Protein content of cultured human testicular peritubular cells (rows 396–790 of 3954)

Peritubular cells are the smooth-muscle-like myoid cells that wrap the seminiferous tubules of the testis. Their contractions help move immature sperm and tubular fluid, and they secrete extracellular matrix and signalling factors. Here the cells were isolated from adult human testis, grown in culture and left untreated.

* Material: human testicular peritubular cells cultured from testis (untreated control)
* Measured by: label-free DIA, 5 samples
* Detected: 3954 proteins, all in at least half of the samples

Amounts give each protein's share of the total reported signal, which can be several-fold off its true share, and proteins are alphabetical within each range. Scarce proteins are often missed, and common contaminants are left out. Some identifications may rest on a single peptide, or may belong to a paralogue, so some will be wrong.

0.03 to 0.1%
Very long-chain specific acyl-CoA dehydrogenase, mitochondrial (ACADVL) [P49748]; ATP-citrate synthase (ACLY) [P53396]; Alpha-centractin (ACTR1A/ACTR1B) [P61163]; 4-trimethylaminobutyraldehyde dehydrogenase (ALDH9A1) [P49189]; Acidic leucine-rich nuclear phosphoprotein 32 family member A (ANP32A/ANP32CP) [P39687]; Annexin A11 (ANXA11) [P50995]; DNA repair nuclease/redox regulator APEX1 (APEX1) [P27695]; Adipocyte plasma membrane-associated protein (APMAP) [Q9HDC9].
Adenine phosphoribosyltransferase (APRT) [P07741]; Rho GTPase-activating protein 1 (ARHGAP1) [Q07960]; PRA1 family protein 3 (ARL6IP5) [O75915]; Actin-related protein 2/3 complex subunit 1B (ARPC1B) [O15143]; Sarcoplasmic/endoplasmic reticulum calcium ATPase 2 (ATP2A2) [P16615]; ATP synthase F(1) complex subunit gamma, mitochondrial (ATP5F1C) [P36542]; ATP synthase F(1) complex subunit delta, mitochondrial (ATP5F1D) [P30049]; ATP synthase F(0) complex subunit e, mitochondrial (ATP5ME) [P56385].
ATP synthase F(0) complex subunit f, mitochondrial (ATP5MF) [P56134]; ATP synthase peripheral stalk subunit d, mitochondrial (ATP5PD) [O75947]; ATP synthase peripheral stalk subunit OSCP, mitochondrial (ATP5PO) [P48047]; Brain acid soluble protein 1 (BASP1) [P80723]; Basigin (BSG) [P35613]; Calpain-1 catalytic subunit (CAPN1) [P07384]; Calpain-2 catalytic subunit (CAPN2) [P17655]; F-actin-capping protein subunit alpha-2 (CAPZA2) [P47755].
Catalase (CAT) [P04040]; T-complex protein 1 subunit beta (CCT2) [P78371]; T-complex protein 1 subunit delta (CCT4) [P50991]; Leukocyte surface antigen CD47 (CD47) [Q08722]; Hsp90 co-chaperone Cdc37 (CDC37) [Q16543]; Charged multivesicular body protein 4b (CHMP4B/CHMP4C) [Q9H444]; Calponin-2 (CNN2) [Q99439]; Calponin-3 (CNN3) [Q15417].
Protein canopy homolog 2 (CNPY2) [Q9Y2B0]; Collagen alpha-2(VI) chain (COL6A2) [P12110]; Coatomer subunit alpha (COPA) [P53621]; Coatomer subunit beta' (COPB2) [P35606]; Coatomer subunit epsilon (COPE) [O14579]; Coronin-1C (CORO1C) [Q9ULV4]; Coactosin-like protein (COTL1) [Q14019]; Citrate synthase, mitochondrial (CS) [O75390].
Cytochrome P450 1B1 (CYP1B1) [Q16678]; Cytoplasmic dynein 1 heavy chain 1 (DYNC1H1) [Q14204]; Eukaryotic translation initiation factor 2 subunit 1 (EIF2S1) [P05198]; Eukaryotic translation initiation factor 4H (EIF4H) [Q15056]; Elongin-B (ELOB) [Q15370]; Band 4.1-like protein 2 (EPB41L2) [O43491]; Epoxide hydrolase 1 (EPHX1) [P07099]; Bifunctional glutamate/proline--tRNA ligase (EPRS1) [P07814].
Electron transfer flavoprotein subunit beta (ETFB) [P38117]; Fatty acid synthase (FASN) [P49327]; Ubiquitin-like FUBI-ribosomal protein eS30 fusion protein (FAU) [P62861]; rRNA 2'-O-methyltransferase fibrillarin (FBL) [P22087]; Putative high affinity immunoglobulin gamma Fc receptor IB (FCGR1BP/FCGR1A) [Q92637]; Fibroblast growth factor 2 (FGF2) [P09038]; Fumarate hydratase, mitochondrial (FH) [P07954]; Four and a half LIM domains protein 1 (FHL1) [Q13642].
Peptidyl-prolyl cis-trans isomerase FKBP2 (FKBP2) [P26885]; Filamin-B (FLNB) [O75369]; Ferritin heavy chain (FTH1) [P02794]; Lactoylglutathione lyase (GLO1) [Q04760]; Guanine nucleotide-binding protein G(i) subunit alpha-2 (GNAI2) [P04899]; N-acetylglucosamine-6-sulfatase (GNS) [P15586]; Probable glutathione peroxidase 8 (GPX8) [Q8TED1]; Glutathione S-transferase Mu 3 (GSTM3) [P21266].
Trifunctional enzyme subunit alpha, mitochondrial (HADHA) [P40939]; Vigilin (HDLBP) [Q00341]; Heme-binding protein 1 (HEBP1) [Q9NRV9]; Hexokinase-1 (HK1) [P19367]; Heme oxygenase 1 (HMOX1) [P09601]; Heterogeneous nuclear ribonucleoprotein F (HNRNPF) [P52597]; Heterogeneous nuclear ribonucleoprotein H (HNRNPH1) [P31943]; Heterogeneous nuclear ribonucleoprotein R (HNRNPR) [O43390].
Heterochromatin protein 1-binding protein 3 (HP1BP3) [Q5SSJ5]; Isocitrate dehydrogenase [NADP] cytoplasmic (IDH1) [O75874]; Insulin-like growth factor-binding protein 7 (IGFBP7) [Q16270]; Interleukin enhancer-binding factor 2 (ILF2) [Q12905]; KH domain-containing, RNA-binding, signal transduction-associated protein 1 (KHDRBS1) [Q07666]; Far upstream element-binding protein 2 (KHSRP) [Q92945]; Keratin, type II cytoskeletal 7 (KRT7) [P08729]; Kinectin (KTN1) [Q86UP2].
Ragulator complex protein LAMTOR1 (LAMTOR1) [Q6IAA8]; Leukotriene A-4 hydrolase (LTA4H) [P09960]; Membrane-bound acylglycerophosphatidylinositol O-acyltransferase MBOAT7 (MBOAT7) [Q96N66]; Microsomal glutathione S-transferase 1 (MGST1) [P10620]; Cytochrome c oxidase subunit 2 (MT-CO2) [P00403]; Myosin regulatory light chain 12A (MYL12A/MYL12B) [P19105]; Unconventional myosin-Ic (MYO1C) [O00159]; Protein Niban 2 (NIBAN2) [Q96TA1].
5'-nucleotidase (NT5E) [P21589]; Nucleobindin-1 (NUCB1) [Q02818]; Nuclear migration protein nudC (NUDC) [Q9Y266]; Prolyl 4-hydroxylase subunit alpha-2 (P4HA2) [O15460]; PDZ and LIM domain protein 5 (PDLIM5) [Q96HC4]; 6-phosphogluconolactonase (PGLS) [O95336]; 5'-3' exonuclease PLD3 (PLD3) [Q8IV08]; Multifunctional procollagen lysine hydroxylase and glycosyltransferase LH3 (PLOD3) [O60568].
Proteolipid protein 2 (PLP2) [Q04941]; POTE ankyrin domain family member I (POTEI) [P0CG38]; Pre-mRNA-processing-splicing factor 8 (PRPF8) [Q6P2Q9]; Phosphoserine aminotransferase (PSAT1) [Q9Y617]; Proteasome subunit alpha type-1 (PSMA1) [P25786]; Proteasome subunit alpha type-4 (PSMA4) [P25789]; Proteasome subunit alpha type-5 (PSMA5) [P28066]; Proteasome subunit alpha type-6 (PSMA6) [P60900].
Proteasome subunit alpha type-7 (PSMA7) [O14818]; Proteasome subunit beta type-1 (PSMB1) [P20618]; Proteasome subunit beta type-4 (PSMB4) [P28070]; 26S proteasome non-ATPase regulatory subunit 7 (PSMD7) [P51665]; Proteasome activator complex subunit 1 (PSME1) [Q06323]; Glycogen phosphorylase, liver form (PYGL/PYGM/PYGB) [P06737]; Ran-specific GTPase-activating protein (RANBP1) [P43487]; Arginine--tRNA ligase, cytoplasmic (RARS1) [P54136].
Oligoribonuclease, mitochondrial (REXO2) [Q9Y3B8]; Large ribosomal subunit protein eL38 (RPL38) [P63173]; Large ribosomal subunit protein uL6 (RPL9) [P32969]; Small ribosomal subunit protein uS12 (RPS23) [P62266]; Small ribosomal subunit protein eS4, X isoform (RPS4X/RPS4Y2) [P62701]; Small ribosomal subunit protein uS7 (RPS5) [P46782]; Ras-related protein R-Ras (RRAS/RRAS2) [P10301]; RuvB-like 2 (RUVBL2) [Q9Y230].
Protein transport protein Sec23A (SEC23A) [Q15436]; Protein SETSIP (SETSIP/SET) [P0DME0]; Serine hydroxymethyltransferase, mitochondrial (SHMT2) [P34897]; Tricarboxylate transport protein, mitochondrial (SLC25A1) [P53007]; Mitochondrial adenyl nucleotide antiporter SLC25A24 (SLC25A24) [Q6NUK1]; Small nuclear ribonucleoprotein Sm D2 (SNRPD2) [P62316]; Small nuclear ribonucleoprotein Sm D3 (SNRPD3) [P62318]; Sorcin (SRI) [P30626].
Serine/arginine-rich splicing factor 1 (SRSF1) [Q07955]; Serine/arginine-rich splicing factor 3 (SRSF3) [P84103]; Serine/arginine-rich splicing factor 6 (SRSF6) [Q13247]; Translocon-associated protein subunit delta (SSR4) [P51571]; Hsc70-interacting protein (ST13/ST13P5) [P50502]; Stress-induced-phosphoprotein 1 (STIP1) [P31948]; Stathmin (STMN1) [P16949]; Stathmin-2 (STMN2) [Q93045].
Dolichyl-diphosphooligosaccharide--protein glycosyltransferase subunit STT3A (STT3A) [P46977]; Synaptophysin-like protein 1 (SYPL1) [Q16563]; Protein TFG (TFG) [Q92734]; Thrombospondin-2 (THBS2) [P35442]; Transmembrane protein 43 (TMEM43) [Q9BTV4]; Tumor protein D54 (TPD52L2) [O43399]; Tropomyosin alpha-3 chain (TPM3) [P06753]; TPT1-like protein (TPT1) [Q56UQ5].
Translocator protein (TSPO) [P30536]; Tubulin alpha-3E chain (TUBA3E/TUBA3C/TUBA1A/…) [Q6PEY2]; Ubiquitin-conjugating enzyme E2 variant 2 (UBE2V2) [Q15819]; Ubiquitin-fold modifier 1 (UFM1) [P61960]; Cytochrome b-c1 complex subunit 1, mitochondrial (UQCRC1) [P31930]; Vesicle-associated membrane protein-associated protein A (VAPA) [Q9P0L0]; Vitamin K epoxide reductase complex subunit 1 (VKORC1) [Q9BQB6]; Tryptophan--tRNA ligase, cytoplasmic (WARS1) [P23381].
Xaa-Pro aminopeptidase 3 (XPNPEP3) [Q9NQH7]; X-ray repair cross-complementing protein 6 (XRCC6) [P12956].

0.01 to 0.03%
Alanine--tRNA ligase, cytoplasmic (AARS1) [P49588]; Acetyl-CoA acetyltransferase, mitochondrial (ACAT1) [P24752]; Acetyl-CoA acetyltransferase, cytosolic (ACAT2) [Q9BWD1]; Aconitate hydratase, mitochondrial (ACO2) [Q99798]; Actin-related protein 2 (ACTR2) [P61160]; Disintegrin and metalloproteinase domain-containing protein 17 (ADAM17) [P78536]; Alpha-adducin (ADD1) [P35611]; Gamma-adducin (ADD3) [Q9UEY8]; Adipogenesis regulatory factor (ADIRF) [Q15847]; Adenylate kinase isoenzyme 1 (AK1) [P00568]; GTP:AMP phosphotransferase AK3, mitochondrial (AK3) [Q9UIJ7]; A-kinase anchor protein 12 (AKAP12) [Q02952]; Aldo-keto reductase family 1 member C1 (AKR1C1/AKR1C2) [Q04828]; Mitochondrial 10-formyltetrahydrofolate dehydrogenase (ALDH1L2/ALDH1L1) [Q3SY69]; Aldehyde dehydrogenase, mitochondrial (ALDH2/ALDH1A2) [P05091]; Acidic leucine-rich nuclear phosphoprotein 32 family member B (ANP32B) [Q92688]; Annexin A7 (ANXA7) [P20073]; AP-2 complex subunit alpha-1 (AP2A1) [O95782]; AP-2 complex subunit mu (AP2M1) [Q96CW1]; ADP-ribosylation factor 3 (ARF3/ARF1) [P61204]; ADP-ribosylation factor-like protein 8B (ARL8B/ARL8A) [Q9NVJ2]; Acid ceramidase (ASAH1) [Q13510]; Aspartyl/asparaginyl beta-hydroxylase (ASPH) [Q12797]; Atlastin-3 (ATL3) [Q6DD88]; ATP synthase peripheral stalk subunit b, mitochondrial (ATP5PB) [P24539]; ATP synthase peripheral stalk subunit F6, mitochondrial (ATP5PF) [P18859].
V-type proton ATPase subunit d 1 (ATP6V0D1) [P61421]; V-type proton ATPase subunit B, brain isoform (ATP6V1B2) [P21281]; BAG family molecular chaperone regulator 2 (BAG2) [O95816]; B-cell receptor-associated protein 31 (BCAP31) [P51572]; Bcl-2-associated transcription factor 1 (BCLAF1) [Q9NYF8]; ADP-ribosyl cyclase/cyclic ADP-ribose hydrolase 2 (BST1) [Q10588]; Bone marrow stromal antigen 2 (BST2) [Q10589]; Transcription factor BTF3 homolog 4 (BTF3L4) [Q96K17]; Uncharacterized protein C10orf67, mitochondrial (C10orf67) [Q8IYJ2]; Calcium/calmodulin-dependent protein kinase type II subunit delta (CAMK2D) [Q13557]; Macrophage-capping protein (CAPG) [P40121]; Carbonyl reductase [NADPH] 1 (CBR1) [P16152]; Carbonyl reductase [NADPH] 3 (CBR3) [O75828]; T-complex protein 1 subunit gamma (CCT3) [P49368]; T-complex protein 1 subunit zeta (CCT6A) [P40227]; T-complex protein 1 subunit eta (CCT7) [Q99832]; CD44 antigen (CD44) [P16070]; CD9 antigen (CD9) [P21926]; Protein CDV3 homolog (CDV3) [Q9UKY7]; MICOS complex subunit MIC19 (CHCHD3) [Q9NX63]; Clathrin light chain B (CLTB) [P09497]; UMP-CMP kinase (CMPK1) [P30085]; Cytosolic non-specific dipeptidase (CNDP2) [Q96KP4]; Coatomer subunit beta (COPB1) [P53618]; Coatomer subunit gamma-1 (COPG1/COPG2) [Q9Y678]; Coatomer subunit zeta-1 (COPZ1) [P61923].
Coronin-1B (CORO1B) [Q9BR76]; Cytochrome c oxidase subunit 4 isoform 1, mitochondrial (COX4I1) [P13073]; Cytochrome c oxidase subunit 6C (COX6C) [P09669]; Cytochrome c oxidase subunit 7A2, mitochondrial (COX7A2) [P14406]; Cartilage-associated protein (CRTAP) [O75718]; Catenin alpha-1 (CTNNA1) [P35221]; Procathepsin L (CTSL) [P07711]; Plasma membrane ascorbate-dependent reductase CYBRD1 (CYBRD1) [Q53TN4]; Cytochrome c (CYCS) [P99999]; Aspartate--tRNA ligase, cytoplasmic (DARS1) [P14868]; Drebrin (DBN1) [Q16643]; DNA damage-binding protein 1 (DDB1) [Q16531]; Probable ATP-dependent RNA helicase DDX17 (DDX17) [Q92841]; Spliceosome RNA helicase DDX39B (DDX39B) [Q13838]; 2,4-dienoyl-CoA reductase [(3E)-enoyl-CoA-producing], mitochondrial (DECR1) [Q16698]; 7-dehydrocholesterol reductase (DHCR7) [Q9UBM7]; ATP-dependent RNA helicase A (DHX9) [Q08211]; Dihydrolipoyllysine-residue succinyltransferase component of 2-oxoglutarate dehydrogenase complex, mitochondrial (DLST) [P36957]; DnaJ homolog subfamily C member 10 (DNAJC10) [Q8IXB1]; Deoxyribonuclease-2-alpha (DNASE2) [O00115]; Enoyl-CoA hydratase, mitochondrial (ECHS1) [P30084]; Early endosome antigen 1 (EEA1) [Q15075]; EGF-containing fibulin-like extracellular matrix protein 1 (EFEMP1) [Q12805]; Eukaryotic translation initiation factor 2 subunit 3 (EIF2S3) [P41091]; Eukaryotic translation initiation factor 3 subunit C (EIF3C/EIF3CL) [Q99613]; Eukaryotic translation initiation factor 3 subunit J (EIF3J) [O75822].
Eukaryotic translation initiation factor 4 gamma 1 (EIF4G1) [Q04637]; Eukaryotic translation initiation factor 6 (EIF6) [P56537]; ELAV-like protein 1 (ELAVL1) [Q15717]; Endoglin (ENG) [P17813]; Mammalian ependymin-related protein 1 (EPDR1) [Q9UM22]; Endoplasmic reticulum-Golgi intermediate compartment protein 1 (ERGIC1) [Q969X5]; Erlin-2 (ERLIN2) [O94905]; Endoplasmic reticulum resident protein 44 (ERP44) [Q9BS26]; S-formylglutathione hydrolase (ESD) [P10768]; Electron transfer flavoprotein subunit alpha, mitochondrial (ETFA) [P13804]; Persulfide dioxygenase ETHE1, mitochondrial (ETHE1) [O95571]; Ezrin (EZR) [P15311]; Protein FAM186B (FAM186B) [Q8IYM0]; Prolyl endopeptidase FAP (FAP) [Q12884]; Farnesyl pyrophosphate synthase (FDPS) [P14324]; NADPH:adrenodoxin oxidoreductase, mitochondrial (FDXR) [P22570]; Fermitin family homolog 2 (FERMT2/FERMT1) [Q96AC1]; Peptidyl-prolyl cis-trans isomerase FKBP3 (FKBP3) [Q00688]; Peptidyl-prolyl cis-trans isomerase FKBP4 (FKBP4) [Q02790]; Ras GTPase-activating protein-binding protein 1 (G3BP1) [Q13283]; Stalled ribosome sensor GCN1 (GCN1) [Q92616]; GDP-L-fucose synthase (GFUS) [Q13630]; Beta-galactosidase (GLB1) [P16278]; Golgi-associated plant pathogenesis-related protein 1 (GLIPR2) [Q9H4G4]; Glutaminase kidney isoform, mitochondrial (GLS) [O94925]; Guanine nucleotide-binding protein subunit beta-4 (GNB4) [Q9HAV0].
Aspartate aminotransferase, mitochondrial (GOT2) [P00505]; Glutathione S-transferase kappa 1 (GSTK1) [Q9Y2Q3]; Hepatoma-derived growth factor (HDGF) [P51858]; Beta-hexosaminidase subunit alpha (HEXA) [P06865]; 3-hydroxyisobutyrate dehydrogenase, mitochondrial (HIBADH) [P31937]; Adenosine 5'-monophosphoramidase HINT1 (HINT1) [P49773]; HLA class I histocompatibility antigen, A alpha chain (HLA-A) [P04439]; Heterogeneous nuclear ribonucleoprotein A/B (HNRNPAB) [Q99729]; Heterogeneous nuclear ribonucleoprotein H3 (HNRNPH3) [P31942]; Very-long-chain 3-oxoacyl-CoA reductase (HSD17B12) [Q53GQ0]; Peroxisomal multifunctional enzyme type 2 (HSD17B4) [P51659]; Putative heat shock protein HSP 90-beta 4 (HSP90AB4P) [Q58FF6]; Heat shock 70 kDa protein 4 (HSPA4) [P34932]; Isoleucine--tRNA ligase, cytoplasmic (IARS1) [P41252]; Gamma-interferon-inducible protein 16 (IFI16) [Q16666]; MICOS complex subunit MIC60 (IMMT) [Q16891]; Inosine-5'-monophosphate dehydrogenase 2 (IMPDH2) [P12268]; Importin-5 (IPO5) [O00410]; Integrin alpha-2 (ITGA2) [P17301]; Integrin alpha-V (ITGAV) [P06756]; Galectin-3-binding protein (LGALS3BP) [Q08380]; Protein ERGIC-53 (LMAN1) [P49257]; LIM domain only protein 7 (LMO7) [Q8WWI1]; Prolow-density lipoprotein receptor-related protein 1 (LRP1) [Q07954]; Alpha-2-macroglobulin receptor-associated protein (LRPAP1) [P30533]; Lanosterol synthase (LSS) [P48449].
Core histone macro-H2A.1 (MACROH2A1) [O75367]; Mesencephalic astrocyte-derived neurotrophic factor (MANF) [P55145]; Mitogen-activated protein kinase 1 (MAPK1) [P28482]; Mitogen-activated protein kinase 15 (MAPK15) [Q8TD08]; Microtubule-associated protein RP/EB family member 1 (MAPRE1) [Q15691]; MARCKS-related protein (MARCKSL1) [P49006]; S-adenosylmethionine synthase isoform type-2 (MAT2A) [P31153]; Matrin-3 (MATR3) [P43243]; Glutathione S-transferase 3, mitochondrial (MGST3) [O14880]; Malectin (MLEC) [Q14165]; Mannosyl-oligosaccharide glucosidase (MOGS) [Q13724]; Metallothionein-1M (MT1M/MT2A/MT1X/…) [Q8N339]; Protein LYRIC (MTDH) [Q86UE4]; C-1-tetrahydrofolate synthase, cytoplasmic (MTHFD1) [P11586]; Myotrophin (MTPN) [P58546]; Myosin-10 (MYH10/MYH14) [P35580]; Unconventional myosin-Id (MYO1D) [O94832]; Nascent polypeptide-associated complex subunit alpha, muscle-specific form (NACA) [E9PAV3]; Cytochrome c oxidase subunit NDUFA4 (NDUFA4) [O00483]; Nexilin (NEXN) [Q0ZGT2]; NAD(P) transhydrogenase, mitochondrial (NNT) [Q13423]; Puromycin-sensitive aminopeptidase-like protein (NPEPPSL1/NPEPPS) [A6NEC2]; Obg-like ATPase 1 (OLA1) [Q9NTK5]; Proliferation-associated protein 2G4 (PA2G4) [Q9UQ80]; Polyadenylate-binding protein 1 (PABPC1/PABPC1L) [P11940]; Palladin (PALLD) [Q8WX93].
Bifunctional 3'-phosphoadenosine 5'-phosphosulfate synthase 2 (PAPSS2) [O95340]; Phosphoenolpyruvate carboxykinase [GTP], mitochondrial (PCK2) [Q16822]; 28 kDa heat- and acid-stable phosphoprotein (PDAP1) [Q13442]; Programmed cell death 6-interacting protein (PDCD6IP) [Q8WUM4]; PDZ and LIM domain protein 7 (PDLIM7) [Q9NR12]; ATP-dependent 6-phosphofructokinase, platelet type (PFKP) [Q01813]; 14 kDa phosphohistidine phosphatase (PHPT1) [Q9NRX4]; Phosphatidylinositol-binding clathrin assembly protein (PICALM) [Q13492]; Procollagen-lysine,2-oxoglutarate 5-dioxygenase 1 (PLOD1) [Q02809]; Protein PML (PML) [P29590]; DNA polymerase delta catalytic subunit (POLD1) [P28340]; Inorganic pyrophosphatase 2, mitochondrial (PPA2) [Q9H2U2]; Periplakin (PPL) [O60437]; Serine/threonine-protein phosphatase PP1-gamma catalytic subunit (PPP1CC/PPP1CB/PPP1CA) [P36873]; Serine/threonine-protein phosphatase 2A catalytic subunit alpha isoform (PPP2CA/PPP2CB) [P67775]; Serine/threonine-protein phosphatase 2A 65 kDa regulatory subunit A alpha isoform (PPP2R1A) [P30153]; PRA1 family protein 2 (PRAF2) [O60831]; DNA-dependent protein kinase catalytic subunit (PRKDC) [P78527]; Ribose-phosphate pyrophosphokinase 3 (PRPS1L1/PRPS2/PRPS1) [P21108]; Proteasome subunit alpha type-2 (PSMA2) [P25787]; Proteasome subunit alpha type-3 (PSMA3) [P25788]; Proteasome subunit beta type-6 (PSMB6) [P28072]; 26S proteasome regulatory subunit 4 (PSMC1) [P62191]; 26S proteasome regulatory subunit 7 (PSMC2) [P35998]; 26S proteasome regulatory subunit 8 (PSMC5) [P62195]; 26S proteasome regulatory subunit 10B (PSMC6) [P62333].
26S proteasome non-ATPase regulatory subunit 13 (PSMD13) [Q9UNM6]; 26S proteasome non-ATPase regulatory subunit 2 (PSMD2) [Q13200]; 26S proteasome non-ATPase regulatory subunit 8 (PSMD8) [P48556]; Polypyrimidine tract-binding protein 1 (PTBP1) [P26599]; Prothymosin alpha (PTMA) [P06454]; Parathymosin (PTMS) [P20962]; Ras-related protein Rab-15 (RAB15) [P59190]; Ras-related protein Rab-5A (RAB5A/RAB5B/RAB5C) [P20339]; Ras-related protein Rab-5C (RAB5C) [P51148]; Ras-related protein Rab-6C (RAB6C/RAB6B/RAB6A) [Q9H0N0]; Reticulocalbin-2 (RCN2) [Q14257]; Aminopeptidase B (RNPEP) [Q9H4A4]; Large ribosomal subunit protein eL24 (RPL24) [P83731]; Large ribosomal subunit protein eL32 (RPL32) [P62910]; Small ribosomal subunit protein eS17 (RPS17) [P08708]; Small COPII coat GTPase SAR1A (SAR1A) [Q9NR31]; SAP domain-containing ribonucleoprotein (SARNP) [P82979]; Succinate dehydrogenase [ubiquinone] flavoprotein subunit, mitochondrial (SDHA) [P31040]; Protein transport protein Sec31A (SEC31A) [O94979]; Serpin B6 (SERPINB6) [P35237]; Adapter SH3BGRL (SH3BGRL) [O75368]; Small nuclear ribonucleoprotein-associated proteins B and B' (SNRPB/SNRPN) [P14678]; Putative small nuclear ribonucleoprotein G-like protein 15 (SNRPGP15/SNRPG) [A8MWD9]; Signal peptidase complex subunit 3 (SPCS3) [P61009]; Sequestosome-1 (SQSTM1) [Q13501]; Spermidine synthase (SRM) [P19623].
Signal recognition particle 14 kDa protein (SRP14) [P37108]; Translocon-associated protein subunit gamma (SSR3) [Q9UNL2]; Signal transducer and activator of transcription 1-alpha/beta (STAT1) [P42224]; Stomatin-like protein 2, mitochondrial (STOML2) [Q9UJZ1]; Spermatid perinuclear RNA-binding protein (STRBP/ILF3) [Q96SI9]; Syntaxin-7 (STX7) [O15400]; Succinate--CoA ligase [ADP/GDP-forming] subunit alpha, mitochondrial (SUCLG1) [P53597]; Surfeit locus protein 4 (SURF4) [O15260]; Heterogeneous nuclear ribonucleoprotein Q (SYNCRIP) [O60506]; Threonine--tRNA ligase 1, cytoplasmic (TARS1/TARS3) [P26639]; Tax1-binding protein 3 (TAX1BP3) [O14907]; Tubulin-specific chaperone A (TBCA) [O75347]; Tubulin-folding cofactor B (TBCB) [Q99426]; Transferrin receptor protein 1 (TFRC) [P02786]; Transmembrane 9 superfamily member 3 (TM9SF3) [Q9HD45]; Voltage-gated monoatomic cation channel TMEM109 (TMEM109) [Q9BVC6]; Thymosin beta-4 (TMSB4X) [P62328]; Thioredoxin-related transmembrane protein 1 (TMX1) [Q9H3N1]; Transportin-1 (TNPO1) [Q92973]; Tropomyosin alpha-1 chain (TPM1) [P09493]; Tropomyosin beta chain (TPM2) [P07951]; TRIO and F-actin-binding protein (TRIOBP) [Q9H2D6]; Thioredoxin domain-containing protein 17 (TXNDC17) [Q9BRA2]; Thioredoxin-like protein 1 (TXNL1) [O43396]; Splicing factor U2AF 35 kDa subunit (U2AF1/U2AF1L4) [Q01081]; Ubiquitin-conjugating enzyme E2 D2 (UBE2D2/UBE2D3) [P62837].
UTP--glucose-1-phosphate uridylyltransferase (UGP2) [Q16851]; Cytochrome b-c1 complex subunit 6, mitochondrial (UQCRH) [P07919]; Ubiquitin carboxyl-terminal hydrolase 5 (USP5) [P45974]; Non-selective voltage-gated ion channel VDAC3 (VDAC3) [Q9Y277]; Vacuolar protein sorting-associated protein 26A (VPS26A) [O75436]; X-ray repair cross-complementing protein 5 (XRCC5) [P13010]; Tyrosine--tRNA ligase, cytoplasmic (YARS1) [P54577].